BT_3369 (Glycoside transferase family 4) in Bacteroides thetaiotaomicron

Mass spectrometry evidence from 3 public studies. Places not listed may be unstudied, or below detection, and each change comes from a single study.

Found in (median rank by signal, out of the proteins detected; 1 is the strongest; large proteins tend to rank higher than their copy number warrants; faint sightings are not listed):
• cultured cells (Bacteroides thetaiotaomicron with Agathobacter rectalis); rank 560 of 2000 (1 study)
• cultured cells; rank 970 of 2100 (2 studies, 540 to 1400)

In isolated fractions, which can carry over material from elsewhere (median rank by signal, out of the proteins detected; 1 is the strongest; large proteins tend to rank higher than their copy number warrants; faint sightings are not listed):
• cultured cells, membranes; rank 820 of 3200 (1 study)